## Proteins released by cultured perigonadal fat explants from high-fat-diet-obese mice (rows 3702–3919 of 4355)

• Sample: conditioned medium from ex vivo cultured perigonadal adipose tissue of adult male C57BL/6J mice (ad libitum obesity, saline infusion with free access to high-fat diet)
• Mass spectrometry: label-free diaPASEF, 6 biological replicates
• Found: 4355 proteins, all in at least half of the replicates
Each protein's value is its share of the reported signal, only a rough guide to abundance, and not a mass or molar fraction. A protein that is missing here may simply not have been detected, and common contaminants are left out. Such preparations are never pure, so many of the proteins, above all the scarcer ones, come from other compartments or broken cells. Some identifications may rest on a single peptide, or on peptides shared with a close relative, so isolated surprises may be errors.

• X-ray repair cross-complementing protein 6 (Xrcc6) [P23475]	13 ppm
• Lipid transferase CIDEC (Cidec) [P56198]	13 ppm
• Adhesion G protein-coupled receptor F5 (Adgrf5) [G5E8Q8]	13 ppm
• Ubiquinol-cytochrome-c reductase complex assembly factor 3 (Uqcc3) [Q8K2T4]	12 ppm
• SHC-transforming protein 1 (Shc1) [P98083]	12 ppm
• Serine/threonine-protein phosphatase 4 regulatory subunit 3B (Ppp4r3b) [Q922R5]	12 ppm
• Merlin (Nf2) [P46662]	12 ppm
• Protein transport protein Sec61 subunit beta (Sec61b) [Q9CQS8]	12 ppm, found in 5 of 6
• Cytokine receptor common subunit gamma (Il2rg) [P34902]	12 ppm, found in 5 of 6
• Late secretory pathway protein AVL9 homolog (Avl9) [Q80U56]	12 ppm, found in 5 of 6
• Syntaxin-5 (Stx5) [Q8K1E0]	12 ppm
• Zinc finger protein 330 (Znf330) [Q922H9]	12 ppm
• Structural maintenance of chromosomes protein 3 (Smc3) [Q9CW03]	12 ppm
• Ig heavy chain V region AMPC1 (P01803)	12 ppm, found in 5 of 6
• Mitotic-spindle organizing protein 1 (Mzt1) [Q8BUR9]	12 ppm
• Podocalyxin (Podxl) [Q9R0M4]	12 ppm
• Sarcolemmal membrane-associated protein (Slmap) [Q3URD3]	12 ppm
• Pikachurin (Egflam) [Q4VBE4]	12 ppm
• Myoglobin (Mb) [P04247]	12 ppm
• Exostosin-2 (Ext2) [P70428]	12 ppm, found in 5 of 6
• TRIO and F-actin-binding protein (Triobp) [Q99KW3]	12 ppm
• Biogenesis of lysosome-related organelles complex 1 subunit 6 (Bloc1s6) [Q9R0C0]	12 ppm
• Thiosulfate sulfurtransferase/rhodanese-like domain-containing protein 3 (Tstd3) [Q9D0B5]	12 ppm, found in 5 of 6
• Ubiquitin-associated protein 1 (Ubap1) [Q8BH48]	12 ppm
• WD repeat, SAM and U-box domain-containing protein 1 (Wdsub1) [Q9D0I6]	12 ppm
• MICOS complex subunit Mic25 (Chchd6) [Q91VN4]	12 ppm
• Diphthamide biosynthesis protein 3 (Dph3) [Q8K0W9]	12 ppm, found in 5 of 6
• NAD(P)H dehydrogenase [quinone] 1 (Nqo1) [Q64669]	12 ppm
• Nucleolysin TIAR (Tial1) [P70318]	12 ppm
• Ubiquitin carboxyl-terminal hydrolase 39 (Usp39) [Q3TIX9]	12 ppm
• ATP-dependent RNA helicase DDX3Y (Ddx3y) [Q62095]	12 ppm
• Charged multivesicular body protein 6 (Chmp6) [P0C0A3]	12 ppm
• RING finger and CHY zinc finger domain-containing protein 1 (Rchy1) [Q9CR50]	12 ppm
• Diphthine methyltransferase (Dph7) [Q9CYU6]	12 ppm
• La-related protein 7 (Larp7) [Q05CL8]	12 ppm
• Nucleolar protein 16 (Nop16) [Q9CPT5]	12 ppm, found in 5 of 6
• Folate receptor beta (Folr2) [Q05685]	12 ppm
• KICSTOR complex protein ITFG2 (Itfg2) [Q91WI7]	12 ppm, found in 5 of 6
• E3 ubiquitin-protein ligase HECTD1 (Hectd1) [Q69ZR2]	12 ppm
• WD repeat domain phosphoinositide-interacting protein 3 (Wdr45b) [Q9CR39]	12 ppm
• Receptor-type tyrosine-protein phosphatase C (Ptprc) [P06800]	12 ppm
• Kelch domain-containing protein 4 (Klhdc4) [Q921I2]	12 ppm
• Plexin-A2 (Plxna2) [P70207]	12 ppm
• Trafficking protein particle complex subunit 9 (Trappc9) [Q3U0M1]	12 ppm
• Exocyst complex component 8 (Exoc8) [Q6PGF7]	12 ppm
• Ras-related protein Rab-12 (Rab12) [P35283]	12 ppm
• Persulfide dioxygenase ETHE1, mitochondrial (Ethe1) [Q9DCM0]	12 ppm
• Arylsulfatase A (Arsa) [P50428]	12 ppm
• Charged multivesicular body protein 5 (Chmp5) [Q9D7S9]	12 ppm
• Ras-related protein Rab-23 (Rab23) [P35288]	12 ppm, found in 5 of 6
• Rho guanine nucleotide exchange factor 1 (Arhgef1) [Q61210]	12 ppm
• GTP-binding protein Rheb (Rheb) [Q921J2]	12 ppm
• Nucleoporin Nup37 (Nup37) [Q9CWU9]	12 ppm
• Vesicle-associated membrane protein 7 (Vamp7) [P70280]	12 ppm, found in 5 of 6
• Inactive C-alpha-formylglycine-generating enzyme 2 (Sumf2) [Q8BPG6]	12 ppm
• Regulator of MON1-CCZ1 complex (Rmc1) [Q8VC42]	12 ppm
• Armadillo repeat-containing protein 10 (Armc10) [Q9D0L7]	12 ppm
• RAB11-binding protein RELCH (Relch) [Q148V7]	12 ppm
• AN1-type zinc finger protein 2B (Zfand2b) [Q91X58]	12 ppm
• Coiled-coil and C2 domain-containing protein 1A (Cc2d1a) [Q8K1A6]	12 ppm, found in 4 of 6
• Translation initiation factor eIF2B subunit alpha (Eif2b1) [Q99LC8]	12 ppm
• Serine/arginine-rich splicing factor 10 (Srsf10) [Q9R0U0]	12 ppm
• SEC14 domain and spectrin repeat-containing protein 1 (Sestd1) [Q80UK0]	12 ppm
• Geranylgeranyl pyrophosphate synthase (Ggps1) [Q9WTN0]	12 ppm
• Meteorin-like protein (Metrnl) [Q8VE43]	12 ppm, found in 5 of 6
• Dedicator of cytokinesis protein 9 (Dock9) [Q8BIK4]	12 ppm
• Mesoderm induction early response protein 1 (Mier1) [Q5UAK0]	12 ppm
• Sodium bicarbonate cotransporter 3 (Slc4a7) [Q8BTY2]	12 ppm
• Tricarboxylate transport protein, mitochondrial (Slc25a1) [Q8JZU2]	12 ppm
• Protein Abitram (Abitram) [Q80ZQ9]	12 ppm
• Signal transducer and transcription activator 6 (Stat6) [P52633]	12 ppm
• Cytosolic iron-sulfur assembly component 3 (Ciao3) [Q7TMW6]	12 ppm
• Serine/threonine-protein phosphatase 4 regulatory subunit 1 (Ppp4r1) [Q8K2V1]	12 ppm
• Synaptopodin-2 (Synpo2) [Q91YE8]	12 ppm
• Periodic tryptophan protein 1 homolog (Pwp1) [Q99LL5]	12 ppm
• Sodium/potassium-transporting ATPase subunit beta-1-interacting protein 4 (Nkain4) [Q9JMG4]	12 ppm, found in 5 of 6
• RNA polymerase II-associated factor 1 homolog (Paf1) [Q8K2T8]	12 ppm, found in 4 of 6
• Cilia- and flagella-associated protein 20 (Cfap20) [Q8BTU1]	11 ppm, found in 5 of 6
• Nectin-1 (Nectin1) [Q9JKF6]	11 ppm
• Nuclear distribution protein nudE-like 1 (Ndel1) [Q9ERR1]	11 ppm
• Protein FAM98A (Fam98a) [Q3TJZ6]	11 ppm
• Rho-related GTP-binding protein RhoG (Rhog) [P84096]	11 ppm
• 2',5'-phosphodiesterase 12 (Pde12) [Q3TIU4]	11 ppm
• Ig kappa chain V-I region S107A (Igkv7-33) [P01632]	11 ppm, found in 4 of 6
• Platelet-activating factor acetylhydrolase 2, cytoplasmic (Pafah2) [Q8VDG7]	11 ppm
• Cytoplasmic protein NCK2 (Nck2) [O55033]	11 ppm
• Betaine--homocysteine S-methyltransferase 1 (Bhmt) [O35490]	11 ppm, found in 5 of 6
• DNA-directed RNA polymerase II subunit RPB4 (Polr2d) [Q9D7M8]	11 ppm
• Methionine-R-sulfoxide reductase B2, mitochondrial (Msrb2) [Q78J03]	11 ppm
• Myb-binding protein 1A (Mybbp1a) [Q7TPV4]	11 ppm
• Tudor domain-containing protein 7 (Tdrd7) [Q8K1H1]	11 ppm
• Heterogeneous nuclear ribonucleoprotein H2 (Hnrnph2) [P70333]	11 ppm
• Cohesin subunit SA-2 (Stag2) [O35638]	11 ppm
• Ras-related protein Rab-24 (Rab24) [P35290]	11 ppm
• Retinol-binding protein 2 (Rbp2) [Q08652]	11 ppm, found in 5 of 6
• Zinc phosphodiesterase ELAC protein 1 (Elac1) [Q8VEB6]	11 ppm
• Dystrobrevin alpha (Dtna) [Q9D2N4]	11 ppm
• Coiled-coil domain-containing protein 69 (Ccdc69) [Q3TCJ8]	11 ppm, found in 5 of 6
• Interferon-induced very large GTPase 1 (Gvin1) [Q80SU7]	11 ppm
• E3 ubiquitin-protein ligase TRIP12 (Trip12) [G5E870]	11 ppm
• 2',3'-cyclic-nucleotide 3'-phosphodiesterase (Cnp) [P16330]	11 ppm
• Phospholipid transfer protein C2CD2L (C2cd2l) [Q80X80]	11 ppm
• 7-methylguanosine phosphate-specific 5'-nucleotidase (Nt5c3b) [Q3UFY7]	11 ppm
• Inositol polyphosphate 5-phosphatase OCRL (Ocrl) [Q6NVF0]	11 ppm
• Forkhead box protein O1 (Foxo1) [Q9R1E0]	11 ppm, found in 5 of 6
• RNA 3'-terminal phosphate cyclase (RtcA) [Q9D7H3]	11 ppm
• Golgi-associated PDZ and coiled-coil motif-containing protein (Gopc) [Q8BH60]	11 ppm
• Huntingtin (Htt) [P42859]	11 ppm
• Anaphase-promoting complex subunit 1 (Anapc1) [P53995]	11 ppm, found in 5 of 6
• MICOS complex subunit Mic60 (Immt) [Q8CAQ8]	11 ppm
• Trifunctional enzyme subunit alpha, mitochondrial (Hadha) [Q8BMS1]	11 ppm
• BLOC-1-related complex subunit 6 (Borcs6) [Q9D6W8]	11 ppm
• Protein deacetylase HDAC6 (Hdac6) [Q9Z2V5]	11 ppm
• RNA-binding protein with multiple splicing 2 (Rbpms2) [Q8VC52]	11 ppm
• Chitinase-3-like protein 1 (Chi3l1) [Q61362]	11 ppm
• Tripeptidyl-peptidase 1 (Tpp1) [O89023]	11 ppm
• Elastin (Eln) [P54320]	11 ppm
• CDKN2A-interacting protein (Cdkn2aip) [Q8BI72]	11 ppm
• Zinc finger RNA-binding protein (Zfr) [O88532]	11 ppm
• Melanoma-associated antigen D1 (Maged1) [Q9QYH6]	11 ppm
• Core histone macro-H2A.2 (Macroh2a2) [Q8CCK0]	11 ppm
• Bone morphogenetic protein 1 (Bmp1) [P98063]	11 ppm
• Vacuolar protein sorting-associated protein 53 homolog (Vps53) [Q8CCB4]	11 ppm
• Coagulation factor XI (F11) [Q91Y47]	11 ppm
• Alpha-ketoglutarate-dependent dioxygenase FTO (Fto) [Q8BGW1]	11 ppm
• Tyrosine-protein kinase BAZ1B (Baz1b) [Q9Z277]	11 ppm, found in 4 of 6
• Myeloid-associated differentiation marker (Myadm) [O35682]	11 ppm
• BAR/IMD domain-containing adapter protein 2 (Baiap2) [Q8BKX1]	11 ppm
• N-acylneuraminate-9-phosphatase (Nanp) [Q9CPT3]	11 ppm
• A disintegrin and metalloproteinase with thrombospondin motifs 2 (Adamts2) [Q8C9W3]	11 ppm
• Multifunctional protein CAD (Cad) [B2RQC6]	11 ppm
• UPF0449 protein C19orf25 homolog (Q9D7E4)	11 ppm
• RAC-alpha serine/threonine-protein kinase (Akt1) [P31750]	11 ppm
• Protein ELYS (Ahctf1) [Q8CJF7]	11 ppm
• Succinate dehydrogenase assembly factor 2, mitochondrial (Sdhaf2) [Q8C6I2]	11 ppm
• Iron-sulfur cluster assembly factor IBA57, mitochondrial (Iba57) [Q8CAK1]	11 ppm
• Focadhesin (Focad) [A2AKG8]	11 ppm
• Disco-interacting protein 2 homolog B (Dip2b) [Q3UH60]	11 ppm
• Methyltransferase HEMK2 (Hemk2) [Q6SKR2]	11 ppm
• Dual specificity mitogen-activated protein kinase kinase 4 (Map2k4) [P47809]	11 ppm
• Xylulose kinase (Xylb) [Q3TNA1]	11 ppm, found in 4 of 6
• Peptidylprolyl isomerase domain and WD repeat-containing protein 1 (Ppwd1) [Q8CEC6]	11 ppm
• Chymotrypsin-like elastase family member 2A (Cela2a) [P05208]	11 ppm
• Desmoglein-2 (Dsg2) [O55111]	11 ppm
• Testis-expressed protein 101 (Tex101) [Q9JMI7]	11 ppm, found in 5 of 6
• Gamma-butyrobetaine dioxygenase (Bbox1) [Q924Y0]	11 ppm, found in 4 of 6
• Glycosylated lysosomal membrane protein (Glmp) [Q9JHJ3]	11 ppm, found in 4 of 6
• Upstream stimulatory factor 1 (Usf1) [Q61069]	11 ppm
• Annexin A7 (Anxa7) [Q07076]	11 ppm
• Myotubularin-related protein 5 (Sbf1) [Q6ZPE2]	11 ppm
• SRSF protein kinase 2 (Srpk2) [O54781]	11 ppm
• PDZ domain-containing protein GIPC1 (Gipc1) [Q9Z0G0]	11 ppm
• Structural maintenance of chromosomes protein 1A (Smc1a) [Q9CU62]	11 ppm
• Alpha-tocopherol transfer protein (Ttpa) [Q8BWP5]	11 ppm
• NF-kappa-B inhibitor-interacting Ras-like protein 2 (Nkiras2) [Q9CR56]	11 ppm
• tRNA-specific adenosine deaminase 2 (Adat2) [Q6P6J0]	11 ppm
• Arginyl-tRNA--protein transferase 1 (Ate1) [Q9Z2A5]	11 ppm
• SUN domain-containing protein 2 (Sun2) [Q8BJS4]	11 ppm
• Beta-actin-like protein 2 (Actbl2) [Q8BFZ3]	11 ppm, found in 5 of 6
• DnaJ homolog subfamily C member 1 (Dnajc1) [Q61712]	10 ppm
• Myotubularin (Mtm1) [Q9Z2C5]	10 ppm
• Sperm acrosome membrane-associated protein 3 (Spaca3) [Q9D9X8]	10 ppm, found in 5 of 6
• Nucleoporin NUP35 (Nup35) [Q8R4R6]	10 ppm
• Protein numb homolog (Numb) [Q9QZS3]	10 ppm
• Nuclear autoantigen Sp-100 (Sp100) [O35892]	10 ppm
• Zinc finger protein 638 (Znf638) [Q61464]	10 ppm
• Mitotic spindle assembly checkpoint protein MAD1 (Mad1l1) [Q9WTX8]	10 ppm, found in 5 of 6
• Serine/threonine-protein kinase A-Raf (Araf) [P04627]	10 ppm, found in 4 of 6
• Secreted frizzled-related sequence protein 4 (Sfrp4) [Q9Z1N6]	10 ppm
• Pyridoxal phosphate phosphatase PHOSPHO2 (Phospho2) [Q9D9M5]	10 ppm, found in 5 of 6
• Ig kappa chain V-II region MOPC 167 (P01626)	10 ppm, found in 5 of 6
• Complex III assembly factor LYRM7 (Lyrm7) [Q9DA03]	10 ppm
• PDZ and LIM domain protein 2 (Pdlim2) [Q8R1G6]	10 ppm
• Gamma-tubulin complex component 2 (Tubgcp2) [Q921G8]	10 ppm, found in 5 of 6
• Homeodomain-only protein (Hopx) [Q8R1H0]	10 ppm, found in 5 of 6
• Echinoderm microtubule-associated protein-like 4 (Eml4) [Q3UMY5]	10 ppm
• Signal recognition particle receptor subunit beta (Srprb) [P47758]	10 ppm, found in 5 of 6
• SWI/SNF complex subunit SMARCC2 (Smarcc2) [Q6PDG5]	10 ppm
• Cytosolic phospholipase A2 (Pla2g4a) [P47713]	10 ppm, found in 4 of 6
• Prostacyclin synthase (Ptgis) [O35074]	10 ppm
• Interferon-inducible double-stranded RNA-dependent protein kinase activator A (Prkra) [Q9WTX2]	10 ppm
• E3 ubiquitin-protein ligase UBR1 (Ubr1) [O70481]	10 ppm
• Dynein light chain Tctex-type 1 (Dynlt1) [P51807]	10 ppm
• Phosphatidylinositol-3,5-bisphosphate 3-phosphatase MTMR2 (Mtmr2) [Q9Z2D1]	10 ppm
• Dysbindin (Dtnbp1) [Q91WZ8]	10 ppm
• Polyamine deacetylase HDAC10 (Hdac10) [Q6P3E7]	10 ppm
• Cytosolic Fe-S cluster assembly factor NUBP2 (Nubp2) [Q9R061]	10 ppm
• Ubiquitin-conjugating enzyme E2 variant 3 (Uevld) [Q3U1V6]	10 ppm
• Iron-sulfur cluster co-chaperone protein HscB (Hscb) [Q8K3A0]	10 ppm
• Frizzled-7 (Fzd7/Fzd2) [Q61090]	10 ppm, found in 4 of 6
• Swi5-dependent recombination DNA repair protein 1 homolog (Sfr1) [Q8BP27]	10 ppm
• ADP-ribosylation factor-related protein 1 (Arfrp1) [Q8BXL7]	10 ppm
• Integrin beta-1-binding protein 1 (Itgb1bp1) [O35671]	10 ppm
• Protein adenylyltransferase SelO, mitochondrial (Selenoo) [Q9DBC0]	10 ppm, found in 4 of 6
• Tissue factor pathway inhibitor 2 (Tfpi2) [O35536]	10 ppm
• Junctional adhesion molecule C (Jam3) [Q9D8B7]	10 ppm
• Nck-associated protein 1-like (Nckap1l) [Q8K1X4]	10 ppm, found in 5 of 6
• Group XIIA secretory phospholipase A2 (Pla2g12a) [Q9EPR2]	10 ppm
• LIM and cysteine-rich domains protein 1 (Lmcd1) [Q8VEE1]	10 ppm
• Neural cell adhesion molecule L1 (L1cam) [P11627]	10 ppm
• Cleavage and polyadenylation specificity factor subunit 3 (Cpsf3) [Q9QXK7]	10 ppm, found in 5 of 6
• Cytosolic arginine sensor for mTORC1 subunit 2 (Castor2) [Q8CAB8]	10 ppm, found in 5 of 6
• Neurochondrin (Ncdn) [Q9Z0E0]	10 ppm, found in 5 of 6
• Stromal cell-derived factor 2 (Sdf2) [Q9DCT5]	10 ppm, found in 5 of 6
• Exocyst complex component 1 (Exoc1) [Q8R3S6]	10 ppm
• NHL repeat-containing protein 3 (Nhlrc3) [Q8CCH2]	10 ppm
• Chymotrypsin-like elastase family member 1 (Cela1) [Q91X79]	10 ppm
• LIM domain-containing protein 1 (Limd1) [Q9QXD8]	10 ppm, found in 5 of 6
• UPF0538 protein C2orf76 homolog (Q9CRW3)	10 ppm, found in 5 of 6
• Low-density lipoprotein receptor (Ldlr) [P35951]	9.9 ppm
• Protein YIF1A (Yif1a) [Q91XB7]	9.9 ppm
• Kinesin-like protein KIF1B (Kif1b) [Q60575]	9.9 ppm
• Granulocyte colony-stimulating factor (Csf3) [P09920]	9.9 ppm
• Protein arginine methyltransferase NDUFAF7, mitochondrial (Ndufaf7) [Q9CWG8]	9.9 ppm
• Semaphorin-4A (Sema4a) [Q62178]	9.9 ppm
• Serine/threonine-protein phosphatase 2A 56 kDa regulatory subunit epsilon isoform (Ppp2r5e) [Q61151]	9.9 ppm, found in 4 of 6
• Serine/threonine-protein kinase 38 (Stk38) [Q91VJ4]	9.9 ppm, found in 5 of 6
• Zinc finger protein 22 (Znf22) [Q9ERU3]	9.9 ppm